Felis catus Translin (TSN)

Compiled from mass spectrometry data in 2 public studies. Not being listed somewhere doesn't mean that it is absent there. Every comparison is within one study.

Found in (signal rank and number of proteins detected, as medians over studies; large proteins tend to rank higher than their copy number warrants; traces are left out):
oocytes [rank 370 of 3200 (1 study)]
renal cortex [rank 1400 of 2600 (1 study)]
renal medulla [rank 1400 of 2400 (1 study)]